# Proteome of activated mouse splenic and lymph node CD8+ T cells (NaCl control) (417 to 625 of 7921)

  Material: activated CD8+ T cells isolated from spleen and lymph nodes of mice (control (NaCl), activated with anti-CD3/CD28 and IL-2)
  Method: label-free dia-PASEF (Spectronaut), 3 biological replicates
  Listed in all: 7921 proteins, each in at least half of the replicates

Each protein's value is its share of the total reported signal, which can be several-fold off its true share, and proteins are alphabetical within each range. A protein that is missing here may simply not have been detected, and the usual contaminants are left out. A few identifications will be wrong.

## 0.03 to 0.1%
gene,protein name
Aars1,"Alanine--tRNA ligase, cytoplasmic"
Abce1,ATP-binding cassette sub-family E member 1
Abcf1,ATP-binding cassette sub-family F member 1
Abracl,Costars family protein ABRACL
Acin1,Apoptotic chromatin condensation inducer in the nucleus
Acly,ATP-citrate synthase
Actbl2,Beta-actin-like protein 2
Aimp1,Aminoacyl tRNA synthase complex-interacting multifunctional protein 1
Alyref,THO complex subunit 4
Anp32e,Acidic leucine-rich nuclear phosphoprotein 32 family member E
Anxa7,Annexin A7
Apex1,DNA repair nuclease/redox regulator APEX1
Api5,Apoptosis inhibitor 5
Aprt,Adenine phosphoribosyltransferase
Arcn1,Coatomer subunit delta
Arf6,ADP-ribosylation factor 6
Arl3,ADP-ribosylation factor-like protein 3
Arpc1b,Actin-related protein 2/3 complex subunit 1B
Arpc2,Actin-related protein 2/3 complex subunit 2
Arpc5,Actin-related protein 2/3 complex subunit 5
Atp1a1,Sodium/potassium-transporting ATPase subunit alpha-1
Atp1b3,Sodium/potassium-transporting ATPase subunit beta-3
Atp5me,"ATP synthase F(0) complex subunit e, mitochondrial"
Atp5po,"ATP synthase peripheral stalk subunit OSCP, mitochondrial"
Atxn2l,Ataxin-2-like protein
Banf1,Barrier-to-autointegration factor
Bsg,Basigin
Bzw1,eIF5-mimic protein 2
Cand1,Cullin-associated NEDD8-dissociated protein 1
Cd44,CD44 antigen
Cd5,T-cell surface glycoprotein CD5
Cdk1,Cyclin-dependent kinase 1
Clns1a,Methylosome subunit pICln
Cmpk1,UMP-CMP kinase
Cnbp,CCHC-type zinc finger nucleic acid binding protein
Cndp2,Cytosolic non-specific dipeptidase
Cox17,Cytochrome c oxidase copper chaperone
Cox6b1,Cytochrome c oxidase subunit 6B1
Cycs,"Cytochrome c, somatic"
Cyrib,CYFIP-related Rac1 interactor B
Dars1,"Aspartate--tRNA ligase, cytoplasmic"
Dbnl,Drebrin-like protein
Ddx1,ATP-dependent RNA helicase DDX1
Ddx19a,ATP-dependent RNA helicase DDX19A
Ddx6,Probable ATP-dependent RNA helicase DDX6
Dek,Protein DEK
Dhx15,ATP-dependent RNA helicase DHX15
Dkc1,H/ACA ribonucleoprotein complex subunit DKC1
Dld,"Dihydrolipoyl dehydrogenase, mitochondrial"
Drg1,Developmentally-regulated GTP-binding protein 1
Dynlrb1,Dynein light chain roadblock-type 1
Efhd2,EF-hand domain-containing protein D2
Eif1,Eukaryotic translation initiation factor 1
Eif3d,Eukaryotic translation initiation factor 3 subunit D
Eif3e,Eukaryotic translation initiation factor 3 subunit E
Eif3f,Eukaryotic translation initiation factor 3 subunit F
Eif3h,Eukaryotic translation initiation factor 3 subunit H
Eif3i,Eukaryotic translation initiation factor 3 subunit I
Eif3k,Eukaryotic translation initiation factor 3 subunit K
Eif4e,Eukaryotic translation initiation factor 4E
Eif6,Eukaryotic translation initiation factor 6
Eprs1,Bifunctional glutamate/proline--tRNA ligase
Erap1,Endoplasmic reticulum aminopeptidase 1
Esyt1,Extended synaptotagmin-1
Etfa,"Electron transfer flavoprotein subunit alpha, mitochondrial"
Fabp5,Fatty acid-binding protein 5
Farsa,Phenylalanine--tRNA ligase alpha subunit
Fbl,rRNA 2'-O-methyltransferase fibrillarin
Fermt3,Fermitin family homolog 3
Fkbp4,Peptidyl-prolyl cis-trans isomerase FKBP4
Ftsj3,pre-rRNA 2'-O-ribose RNA methyltransferase FTSJ3
Gars1,Glycine--tRNA ligase
Glrx3,Glutaredoxin-3
Gls,"Glutaminase kidney isoform, mitochondrial"
Glud1,"Glutamate dehydrogenase 1, mitochondrial"
Gm43738,Predicted gene 43738
Gmfb,Glia maturation factor beta
Gmps,GMP synthase [glutamine-hydrolyzing]
Gnai2,Guanine nucleotide-binding protein G(i) subunit alpha-2
Gng2,Guanine nucleotide-binding protein G(I)/G(S)/G(O) subunit gamma-2
Gstp2,Glutathione S-transferase P 2
H2ac21,Histone H2A type 2-B
Hdgf,Hepatoma-derived growth factor
Hdlbp,Vigilin
Hk2,Hexokinase-2
Hmgcs1,"Hydroxymethylglutaryl-CoA synthase, cytoplasmic"
Hnrnpll,Heterogeneous nuclear ribonucleoprotein L-like
Hnrnpr,Heterogeneous nuclear ribonucleoprotein Q
Hnrnpul1,Heterogeneous nuclear ribonucleoprotein U-like protein 1
Hnrnpul2,Heterogeneous nuclear ribonucleoprotein U-like protein 2
Hyou1,Hypoxia up-regulated protein 1
Idh3a,"Isocitrate dehydrogenase [NAD] subunit alpha, mitochondrial"
Impdh2,Inosine-5'-monophosphate dehydrogenase 2
Ipo7,Importin-7
Kars1,Lysine--tRNA ligase
Larp1,La-related protein 1
Lars1,"Leucine--tRNA ligase, cytoplasmic"
Lcp2,Lymphocyte cytosolic protein 2
Lgals1,Galectin-1
Limd2,LIM domain-containing protein 2
Lrpprc,"Leucine-rich PPR motif-containing protein, mitochondrial"
Lsm12,Protein LSM12
Lsm2,U6 snRNA-associated Sm-like protein LSm2
Lsp1,Lymphocyte-specific protein 1
Lta4h,Leukotriene A-4 hydrolase
Luc7l3,Luc7-like protein 3
Mad2l1,Mitotic spindle assembly checkpoint protein MAD2A
Map4,Microtubule-associated protein 4
Marcksl1,MARCKS-related protein
Mars1,"Methionine--tRNA ligase, cytoplasmic"
Mbnl1,Muscleblind-like protein 1
Mcm3,DNA replication licensing factor MCM3
Mcm4,DNA replication licensing factor MCM4
Mcm7,DNA replication licensing factor MCM7
Mta2,Metastasis-associated protein MTA2
Mthfd1l,"Monofunctional C1-tetrahydrofolate synthase, mitochondrial"
Mtrex,Exosome RNA helicase MTR4
Nans,N-acetylneuraminate-9-phosphate synthase
Nap1l4,Nucleosome assembly protein 1-like 4
Nars1,"Asparagine--tRNA ligase, cytoplasmic"
Nherf1,Na(+)/H(+) exchange regulatory cofactor NHE-RF1
Nhp2,H/ACA ribonucleoprotein complex subunit 2
Nifk,MKI67 FHA domain-interacting nucleolar phosphoprotein
Nt5c,"5'(3')-deoxyribonucleotidase, cytosolic type"
Nup93,Nuclear pore complex protein Nup93
Oat,"Ornithine aminotransferase, mitochondrial"
Ola1,Obg-like ATPase 1
Otub1,Ubiquitin thioesterase OTUB1
Oxct1,"Succinyl-CoA:3-ketoacid coenzyme A transferase 1, mitochondrial"
Park7,Parkinson disease protein 7 homolog
Pbdc1,Protein PBDC1
Pdap1,28 kDa heat- and acid-stable phosphoprotein
Pdha1,"Pyruvate dehydrogenase E1 component subunit alpha, somatic form, mitochondrial"
Pfas,Phosphoribosylformylglycinamidine synthase
Pfdn5,Prefoldin subunit 5
Pfdn6,Prefoldin subunit 6
Pi4ka,Phosphatidylinositol 4-kinase alpha
Pnp,Purine nucleoside phosphorylase
Prdx2,Peroxiredoxin-2
Prep,Prolyl endopeptidase
Prpf19,Pre-mRNA-processing factor 19
Prpf8,Pre-mRNA-processing-splicing factor 8
Psma2,Proteasome subunit alpha type-2
Psma5,Proteasome subunit alpha type-5
Psmb1,Proteasome subunit beta type-1
Psmb2,Proteasome subunit beta type-2
Psmb3,Proteasome subunit beta type-3
Psmb6,Proteasome subunit beta type-6
Psmb8,Proteasome subunit beta type-8
Psmc6,26S proteasome regulatory subunit 10B
Psmd1,26S proteasome non-ATPase regulatory subunit 1
Psmd12,26S proteasome non-ATPase regulatory subunit 12
Psmd3,26S proteasome non-ATPase regulatory subunit 3
Psmd6,26S proteasome non-ATPase regulatory subunit 6
Pspc1,Paraspeckle component 1
Rac1,Ras-related C3 botulinum toxin substrate 1
Rap1a,Ras-related protein Rap-1A
Rbbp4,Histone-binding protein RBBP4
Rbm3,RNA-binding protein 3
Rbm8a,RNA-binding protein 8A
Rcc2,Protein RCC2
Rpa1,Replication protein A 70 kDa DNA-binding subunit
Rpa3,Replication protein A 14 kDa subunit
Rpl21,Large ribosomal subunit protein eL21
Rpl34,Large ribosomal subunit protein eL34
Rpl35,Large ribosomal subunit protein uL29
Rpn1,Dolichyl-diphosphooligosaccharide--protein glycosyltransferase subunit 1
Rpn2,Dolichyl-diphosphooligosaccharide--protein glycosyltransferase subunit 2
Rprd1b,Regulation of nuclear pre-mRNA domain-containing protein 1B
Rps15a,Small ribosomal subunit protein uS8
RTRAF,"RNA transcription, translation and transport factor protein"
Sephs1,"Selenide, water dikinase 1"
Septin2,Septin-2
Sh3bgrl,Adapter Sh3bgrl
Snd1,Staphylococcal nuclease domain-containing protein 1
Snrpa1,U2 small nuclear ribonucleoprotein A'
Snrpg,Small nuclear ribonucleoprotein G
Snw1,SNW domain-containing protein 1
Snx1,Sorting nexin-1
Srsf11,Serine and arginine-rich-splicing factor 11
Stoml2,"Stomatin-like protein 2, mitochondrial"
Strap,Serine-threonine kinase receptor-associated protein
Tars1,"Threonine--tRNA ligase 1, cytoplasmic"
Timm8a1,Mitochondrial import inner membrane translocase subunit Tim8 A
Tomm34,Mitochondrial import receptor subunit TOM34
Top1,DNA topoisomerase 1
Tpr,Nucleoprotein TPR
Tra2a,Transformer-2 protein homolog alpha
Tuba3a,Tubulin alpha-3 chain
Tubb6,Tubulin beta-6 chain
Txndc17,Thioredoxin domain-containing protein 17
Txnl1,Thioredoxin-like protein 1
Txnrd1,"Thioredoxin reductase 1, cytoplasmic"
Uba2,SUMO-activating enzyme subunit 2
Ubap2,Ubiquitin-associated protein 2
Ubap2l,Ubiquitin-associated protein 2-like
Ube2d2,Ubiquitin-conjugating enzyme E2 D2
Ube2k,Ubiquitin-conjugating enzyme E2 K
Ube2m,NEDD8-conjugating enzyme Ubc12
Uchl5,Ubiquitin carboxyl-terminal hydrolase isozyme L5
Uqcrc1,"Cytochrome b-c1 complex subunit 1, mitochondrial"
Usp14,Ubiquitin carboxyl-terminal hydrolase 14
Usp5,Ubiquitin carboxyl-terminal hydrolase
Utp4,U3 small nucleolar RNA-associated protein 4 homolog
Wdr12,Ribosome biogenesis protein WDR12
Wdr36,WD repeat domain 36
Yars1,"Tyrosine--tRNA ligase, cytoplasmic"
Ythdf2,YTH domain-containing family protein 2
Zc3h15,Zinc finger CCCH domain-containing protein 15